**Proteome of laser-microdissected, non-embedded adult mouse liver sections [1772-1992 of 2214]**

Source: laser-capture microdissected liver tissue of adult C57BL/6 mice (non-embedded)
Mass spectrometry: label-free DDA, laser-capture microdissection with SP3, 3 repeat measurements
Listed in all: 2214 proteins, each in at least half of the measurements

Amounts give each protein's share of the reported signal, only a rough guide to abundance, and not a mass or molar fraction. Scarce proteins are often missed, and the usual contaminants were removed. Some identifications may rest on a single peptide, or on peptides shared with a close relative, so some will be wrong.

SUMO-activating enzyme subunit 2 (Uba2) [Q9Z1F9]: 29 ppm; Pre-mRNA 3'-end-processing factor FIP1 (Fip1l1) [Q9D824]: 29 ppm; Obg-like ATPase 1 (Ola1) [Q9CZ30]: 29 ppm; Pre-mRNA-processing factor 6 (Prpf6) [Q91YR7]: 29 ppm; U4/U6.U5 tri-snRNP-associated protein 1 (Sart1) [Q9Z315]: 29 ppm; Bcl-2-associated transcription factor 1 (Bclaf1) [Q8K019]: 29 ppm; A-kinase anchor protein 8 (Akap8) [Q9DBR0]: 29 ppm; H/ACA ribonucleoprotein complex subunit DKC1 (Dkc1) [Q9ESX5]: 29 ppm; Fructose-bisphosphate aldolase C (Aldoc) [P05063]: 29 ppm; Solute carrier organic anion transporter family member 1A1 (Slco1a1) [Q9QXZ6]: 29 ppm; Asparagine synthetase [glutamine-hydrolyzing] (Asns) [Q61024]: 29 ppm; Nucleoprotein TPR (Tpr) [F6ZDS4]: 29 ppm; Dynactin subunit 1 (Dctn1) [O08788]: 29 ppm; Translation initiation factor IF-2, mitochondrial (Mtif2) [Q91YJ5]: 29 ppm; Ubiquitin carboxyl-terminal hydrolase 4 (Usp4) [P35123]: 29 ppm; Mitochondrial fission 1 protein (Fis1) [Q9CQ92]: 29 ppm; 28S rRNA (cytosine-C(5))-methyltransferase (Nop2) [Q922K7]: 29 ppm; Cullin-5 (Cul5) [Q9D5V5]: 28 ppm; Mitochondrial import inner membrane translocase subunit Tim23 (Timm23) [Q9WTQ8]: 28 ppm; Alpha-2-macroglobulin receptor-associated protein (Lrpap1) [P55302]: 28 ppm; 5'-AMP-activated protein kinase subunit gamma-1 (Prkag1) [O54950]: 28 ppm; Aldehyde oxidase 1 (Aox1) [O54754]: 28 ppm; Arginyl-tRNA--protein transferase 1 (Ate1) [Q9Z2A5]: 28 ppm; Mitochondrial import receptor subunit TOM40 homolog (Tomm40) [Q9QYA2]: 28 ppm; Fatty acid CoA ligase Acsl3 (Acsl3) [Q9CZW4]: 28 ppm.
Selenoprotein P (Selenop) [P70274]: 28 ppm; 182 kDa tankyrase-1-binding protein (Tnks1bp1) [P58871]: 28 ppm; Nuclear pore complex protein Nup98-Nup96 (Nup98) [Q6PFD9]: 28 ppm; Proteasome subunit beta type-2 (Psmb2) [Q9R1P3]: 28 ppm; H/ACA ribonucleoprotein complex subunit 2 (Nhp2) [Q9CRB2]: 28 ppm; Golgi to ER traffic protein 4 homolog (Get4) [Q9D1H7]: 28 ppm; Protein disulfide isomerase Creld1 (Creld1) [Q91XD7]: 28 ppm; Integrin beta-2 (Itgb2) [P11835]: 28 ppm; Leukocyte surface antigen CD47 (Cd47) [Q61735]: 28 ppm; Calcium load-activated calcium channel (Tmco1) [Q921L3]: 28 ppm; Phosphopantothenate--cysteine ligase (Ppcs) [Q8VDG5]: 27 ppm; 17S U2 SnRNP complex component HTATSF1 (Htatsf1) [Q8BGC0]: 27 ppm; Membrane-associated progesterone receptor component 2 (Pgrmc2) [Q80UU9]: 27 ppm; Hypoxanthine-guanine phosphoribosyltransferase (Hprt1) [P00493]: 27 ppm; Sideroflexin-5 (Sfxn5) [Q925N0]: 27 ppm; Protein pelota homolog (Pelo) [Q80X73]: 27 ppm; Nuclear cap-binding protein subunit 1 (Ncbp1) [Q3UYV9]: 27 ppm; Transcription elongation factor, mitochondrial (Tefm) [Q5SSK3]: 27 ppm; Carbonic anhydrase 5A, mitochondrial (Ca5a) [P23589]: 27 ppm; Large ribosomal subunit protein uL29m (Mrpl47) [Q8K2Y7]: 27 ppm; Stomatin-like protein 2, mitochondrial (Stoml2) [Q99JB2]: 27 ppm; Myosin light chain kinase, smooth muscle (Mylk) [Q6PDN3]: 27 ppm; CBP80/20-dependent translation initiation factor (Ctif) [Q6PEE2]: 27 ppm; Adenylate kinase 2, mitochondrial (Ak2) [Q9WTP6]: 27 ppm; LETM1 domain-containing protein 1 (Letmd1) [Q924L1]: 27 ppm.
Kinesin-like protein KIF13A (Kif13a) [Q9EQW7]: 27 ppm; Intracellular hyaluronan-binding protein 4 (Habp4) [Q9JKS5]: 27 ppm; Ubiquitin-like domain-containing CTD phosphatase 1 (Ublcp1) [Q8BGR9]: 27 ppm; Protein sel-1 homolog 1 (Sel1l) [Q9Z2G6]: 26 ppm; Polyglutamine-binding protein 1 (Pqbp1) [Q91VJ5]: 26 ppm; Cytochrome c oxidase subunit 1 (Mtco1) [P00397]: 26 ppm; NADH-ubiquinone oxidoreductase chain 5 (Mtnd5) [P03921]: 26 ppm; Crooked neck-like protein 1 (Crnkl1) [P63154]: 26 ppm; Solute carrier organic anion transporter family member 1A4 (Slco1a4) [Q9EP96]: 26 ppm; Elongin-A (Eloa) [Q8CB77]: 26 ppm; Indoleamine 2,3-dioxygenase 2 (Ido2) [Q8R0V5]: 26 ppm; Complement component C8 beta chain (C8b) [Q8BH35]: 26 ppm; Transmembrane 9 superfamily member 4 (Tm9sf4) [Q8BH24]: 26 ppm; ATP-binding cassette sub-family D member 2 (Abcd2) [Q61285]: 26 ppm; Dual E2 ubiquitin-conjugating enzyme/E3 ubiquitin-protein ligase BIRC6 (Birc6) [O88738]: 26 ppm; EH domain-containing protein 1 (Ehd1) [Q9WVK4]: 26 ppm; Short-chain dehydrogenase/reductase family 42E member 1 (Sdr42e1) [Q9D665]: 26 ppm; Cell division cycle 5-like protein (Cdc5l) [Q6A068]: 26 ppm; Protein deacetylase HDAC6 (Hdac6) [Q9Z2V5]: 26 ppm; Protein phosphatase 1G (Ppm1g) [Q61074]: 26 ppm; Peroxisomal acyl-coenzyme A oxidase 3 (Acox3) [Q9EPL9]: 26 ppm; Platelet endothelial cell adhesion molecule (Pecam1) [Q08481]: 26 ppm; Actin-histidine N-methyltransferase (Setd3) [Q91WC0]: 25 ppm; Unconventional myosin-Ie (Myo1e) [E9Q634]: 25 ppm; Omega-amidase NIT2 (Nit2) [Q9JHW2]: 25 ppm.
Alpha-adducin (Add1) [Q9QYC0]: 25 ppm; Solute carrier family 12 member 7 (Slc12a7) [Q9WVL3]: 25 ppm; Leucine-rich repeat-containing protein 47 (Lrrc47) [Q505F5]: 25 ppm; Flotillin-1 (Flot1) [O08917]: 25 ppm; BOS complex subunit NCLN (Ncln) [Q8VCM8]: 25 ppm; E3 ubiquitin-protein ligase Itchy (Itch) [Q8C863]: 25 ppm; Developmentally-regulated GTP-binding protein 1 (Drg1) [P32233]: 25 ppm; KH domain-containing, RNA-binding, signal transduction-associated protein 1 (Khdrbs1) [Q60749]: 25 ppm; ATP-dependent DNA/RNA helicase DHX36 (Dhx36) [Q8VHK9]: 25 ppm; 6-phosphofructo-2-kinase/fructose-2,6-bisphosphatase 1 (Pfkfb1) [P70266]: 25 ppm; 3'-5' exoribonuclease HELZ2 (Helz2) [E9QAM5]: 25 ppm; Laminin subunit gamma-1 (Lamc1) [P02468]: 25 ppm; Serine/threonine-protein phosphatase 6 regulatory subunit 1 (Ppp6r1) [Q7TSI3]: 25 ppm; FAD-linked sulfhydryl oxidase ALR (Gfer) [P56213]: 24 ppm; Cysteine and glycine-rich protein 1 (Csrp1) [P97315]: 24 ppm; Cell division cycle and apoptosis regulator protein 1 (Ccar1) [Q8CH18]: 24 ppm; Protein mono-ADP-ribosyltransferase PARP9 (Parp9) [Q8CAS9]: 24 ppm; Ubiquitin-protein ligase E3A (Ube3a) [O08759]: 24 ppm; Vesicle-associated membrane protein 2 (Vamp2) [P63044]: 24 ppm; U4/U6 small nuclear ribonucleoprotein Prp4 (Prpf4) [Q9DAW6]: 24 ppm; Rho-associated protein kinase 1 (Rock1) [P70335]: 24 ppm; Excitatory amino acid transporter 2 (Slc1a2) [P43006]: 24 ppm; Casein kinase II subunit beta (Csnk2b) [P67871]: 24 ppm; Translation initiation factor eIF2B subunit epsilon (Eif2b5) [Q8CHW4]: 24 ppm; DIS3-like exonuclease 2 (Dis3l2) [Q8CI75]: 24 ppm.
Ras-related protein Ral-B (Ralb) [Q9JIW9]: 24 ppm; Glutaredoxin-related protein 5, mitochondrial (Glrx5) [Q80Y14]: 24 ppm; Small ribosomal subunit protein mS29 (Dap3) [Q9ER88]: 24 ppm; Putative RNA-binding protein Luc7-like 1 (Luc7l) [Q9CYI4]: 24 ppm; Small ribosomal subunit protein mS23 (Mrps23) [Q8VE22]: 23 ppm; Mitochondrial-processing peptidase subunit alpha (Pmpca) [Q9DC61]: 23 ppm; Cysteine and glycine-rich protein 3 (Csrp3) [P50462]: 23 ppm; Lactosylceramide alpha-2,3-sialyltransferase (St3gal5) [O88829]: 23 ppm; Kinectin (Ktn1) [Q61595]: 23 ppm; CAP-Gly domain-containing linker protein 1 (Clip1) [Q922J3]: 23 ppm; Sodium-coupled neutral amino acid transporter 4 (Slc38a4) [Q8R1S9]: 23 ppm; Protein phosphatase 1B (Ppm1b) [P36993]: 23 ppm; Nucleoside diphosphate kinase B (Nme2) [Q01768]: 23 ppm; Syndecan-1 (Sdc1) [P18828]: 22 ppm; Serine/threonine-protein phosphatase 2A catalytic subunit beta isoform (Ppp2cb) [P62715]: 22 ppm; Xaa-Pro dipeptidase (Pepd) [Q11136]: 22 ppm; Nuclear pore membrane glycoprotein 210 (Nup210) [Q9QY81]: 22 ppm; Phosphatidylglycerophosphatase and protein-tyrosine phosphatase 1 (Ptpmt1) [Q66GT5]: 22 ppm; STE20-like serine/threonine-protein kinase (Slk) [O54988]: 22 ppm; Protein PRRC2C (Prrc2c) [Q3TLH4]: 22 ppm; Syntaxin-8 (Stx8) [O88983]: 22 ppm; Protein VAC14 homolog (Vac14) [Q80WQ2]: 22 ppm; N(G),N(G)-dimethylarginine dimethylaminohydrolase 1 (Ddah1) [Q9CWS0]: 22 ppm; Glycerophosphodiester phosphodiesterase 1 (Gde1) [Q9JL56]: 22 ppm; Quinone oxidoreductase-like protein 2 (Cryzl2) [Q3UNZ8]: 22 ppm.
Insulin receptor (Insr) [P15208]: 22 ppm; Rab proteins geranylgeranyltransferase component A 1 (Chm) [Q9QXG2]: 21 ppm; Guanylate-binding protein 2 (Gbp2) [Q9Z0E6]: 21 ppm; FGGY carbohydrate kinase domain-containing protein (Fggy) [A2AJL3]: 21 ppm; Syntaxin-7 (Stx7) [O70439]: 21 ppm; ER membrane protein complex subunit 8 (Emc8) [O70378]: 21 ppm; X-ray repair cross-complementing protein 5 (Xrcc5) [P27641]: 21 ppm; Procathepsin L (Ctsl) [P06797]: 21 ppm; Lipopolysaccharide-responsive and beige-like anchor protein (Lrba) [Q9ESE1]: 21 ppm; Protein phosphatase 1 regulatory subunit 12A (Ppp1r12a) [Q9DBR7]: 21 ppm; Mitochondrial inner membrane m-AAA protease component AFG3L1 (Afg3l1) [Q920A7]: 21 ppm; Eukaryotic translation initiation factor 2D (Eif2d) [Q61211]: 21 ppm; Protein disulfide-isomerase TMX3 (Tmx3) [Q8BXZ1]: 21 ppm; Peroxisomal membrane protein PEX14 (Pex14) [Q9R0A0]: 21 ppm; Cytochrome P450 2J6 (Cyp2j6) [O54750]: 21 ppm; CDGSH iron-sulfur domain-containing protein 2 (Cisd2) [Q9CQB5]: 21 ppm; 2-Hydroxyacid oxidase 2 (Hao2) [Q9NYQ2]: 21 ppm; Glycine--tRNA ligase (Gars1) [Q9CZD3]: 21 ppm; Multifunctional protein CAD (Cad) [B2RQC6]: 21 ppm; Cytochrome b (Mt-Cyb) [P00158]: 21 ppm; Uncharacterized aarF domain-containing protein kinase 5 (Adck5) [Q80V03]: 21 ppm; Kinesin-like protein KIF21A (Kif21a) [Q9QXL2]: 21 ppm; Methylmalonic aciduria type A homolog, mitochondrial (Mmaa) [Q8C7H1]: 21 ppm; Cytoplasmic FMR1-interacting protein 1 (Cyfip1) [Q7TMB8]: 21 ppm; U2 snRNP-associated SURP motif-containing protein (U2surp) [Q6NV83]: 21 ppm.
ATP-dependent translocase ABCB1 (Abcb1a) [P21447]: 21 ppm; ATP-dependent Clp protease proteolytic subunit, mitochondrial (Clpp) [O88696]: 20 ppm; Cytokine-like nuclear factor N-PAC (Glyr1) [Q922P9]: 20 ppm; E3 ubiquitin-protein ligase UBR2 (Ubr2) [Q6WKZ8]: 20 ppm; Cationic amino acid transporter 2 (Slc7a2) [P18581]: 20 ppm; Aquaporin-9 (Aqp9) [Q9JJJ3]: 20 ppm; Glutathione S-transferase LANCL1 (Lancl1) [O89112]: 20 ppm; FMR1-interacting protein NUFIP2 (Nufip2) [Q5F2E7]: 20 ppm; DnaJ homolog subfamily C member 2 (Dnajc2) [P54103]: 20 ppm; Beta-galactoside alpha-2,6-sialyltransferase 1 (St6gal1) [Q64685]: 20 ppm; FERM, ARHGEF and pleckstrin domain-containing protein 2 (Farp2) [Q91VS8]: 20 ppm; Developmentally-regulated GTP-binding protein 2 (Drg2) [Q9QXB9]: 20 ppm; Opioid growth factor receptor (Ogfr) [Q99PG2]: 20 ppm; Cytoskeleton-associated protein 5 (Ckap5) [A2AGT5]: 20 ppm; Lathosterol oxidase (Sc5d) [O88822]: 20 ppm; Torsin-1A-interacting protein 1 (Tor1aip1) [Q921T2]: 19 ppm; Methyltransferase-like 26 (Mettl26) [Q9DCS2]: 19 ppm; EMILIN-1 (Emilin1) [Q99K41]: 19 ppm; Zinc finger CCCH domain-containing protein 11A (Zc3h11a) [Q6NZF1]: 19 ppm; Protein phosphatase 1 regulatory subunit 12B (Ppp1r12b) [Q8BG95]: 19 ppm; Membralin (Tmem259) [Q8CIV2]: 19 ppm; Serine/threonine-protein kinase Nek7 (Nek7) [Q9ES74]: 19 ppm; Serine/threonine-protein kinase Nek6 (Nek6) [Q9ES70]: 19 ppm; GDP-L-fucose synthase (Gfus) [P23591]: 19 ppm; Mannose-1-phosphate guanylyltransferase regulatory subunit alpha (Gmppa) [Q922H4]: 19 ppm.
Heterogeneous nuclear ribonucleoprotein H (Hnrnph1) [O35737]: 19 ppm; Probable leucine--tRNA ligase, mitochondrial (Lars2) [Q8VDC0]: 19 ppm; Deubiquitinating protein VCPIP1 (Vcpip1) [Q8CDG3]: 19 ppm; Large ribosomal subunit protein eL29 (Rpl29) [P47915]: 19 ppm; 5'-3' exoribonuclease 1 (Xrn1) [P97789]: 19 ppm; ATP-dependent RNA helicase DDX42 (Ddx42) [Q810A7]: 19 ppm; Proteasome activator complex subunit 4 (Psme4) [Q5SSW2]: 19 ppm; Lipase maturation factor 1 (Lmf1) [Q3U3R4]: 19 ppm; Double-stranded RNA-binding protein Staufen homolog 1 (Stau1) [Q9Z108]: 18 ppm; SAP domain-containing ribonucleoprotein (Sarnp) [Q9D1J3]: 18 ppm; Actin-binding LIM protein 1 (Ablim1) [Q8K4G5]: 18 ppm; PRA1 family protein 3 (Arl6ip5) [Q8R5J9]: 18 ppm; Large ribosomal subunit protein bL20m (Mrpl20) [Q9CQL4]: 18 ppm; BCAS3 microtubule associated cell migration factor (Bcas3) [Q8CCN5]: 18 ppm; Interferon-induced very large GTPase 1 (Gvin1) [Q80SU7]: 18 ppm; Quinone oxidoreductase-like protein 1 (Cryzl1) [Q921W4]: 18 ppm; UPF0688 protein C1orf174 homolog (Q80WR5): 18 ppm; Group XIIB secretory phospholipase A2-like protein (Pla2g12b) [Q99P27]: 18 ppm; Interferon-activable protein 204 (Ifi204) [P0DOV2]: 18 ppm; Motile sperm domain-containing protein 2 (Mospd2) [Q9CWP6]: 18 ppm; Pinin (Pnn) [O35691]: 18 ppm; Lipid scramblase CLPTM1L (Clptm1l) [Q8BXA5]: 18 ppm; Stabilin-2 (Stab2) [Q8R4U0]: 18 ppm; Reticulophagy regulator 3 (Retreg3) [Q9CQV4]: 18 ppm; RING-type E3 ubiquitin-protein ligase PPIL2 (Ppil2) [Q9D787]: 18 ppm.
Serine protease hepsin (Hpn) [O35453]: 18 ppm; Cullin-4B (Cul4b) [A2A432]: 17 ppm; YTH domain-containing family protein 2 (Ythdf2) [Q91YT7]: 17 ppm; Actin-binding protein WASF2 (Wasf2) [Q8BH43]: 17 ppm; Mitochondrial import inner membrane translocase subunit Tim17-B (Timm17b) [Q9Z0V7]: 17 ppm; Proton-coupled zinc antiporter SLC30A1 (Slc30a1) [Q60738]: 17 ppm; Early endosome antigen 1 (Eea1) [Q8BL66]: 17 ppm; Band 4.1-like protein 3 (Epb41l3) [Q9WV92]: 17 ppm; 2',3'-cyclic-nucleotide 3'-phosphodiesterase (Cnp) [P16330]: 17 ppm; Ubiquitin thioesterase OTUB1 (Otub1) [Q7TQI3]: 17 ppm; PC4 and SFRS1-interacting protein (Psip1) [Q99JF8]: 17 ppm; DBIRD complex subunit ZNF326 (Znf326) [O88291]: 17 ppm; SHC-transforming protein 1 (Shc1) [P98083]: 17 ppm; Peptide-N(4)-(N-acetyl-beta-glucosaminyl)asparagine amidase (Ngly1) [Q9JI78]: 17 ppm; Unconventional myosin-Id (Myo1d) [Q5SYD0]: 17 ppm; Actin-like protein 6A (Actl6a) [Q9Z2N8]: 17 ppm; Zinc finger FYVE domain-containing protein 1 (Zfyve1) [Q810J8]: 17 ppm; Holocytochrome c-type synthase (Hccs) [P53702]: 17 ppm; DnaJ homolog subfamily C member 10 (Dnajc10) [Q9DC23]: 17 ppm; Hepatoma-derived growth factor-related protein 2 (Hdgfl2) [Q3UMU9]: 17 ppm; V-type proton ATPase catalytic subunit A (Atp6v1a) [P50516]: 16 ppm.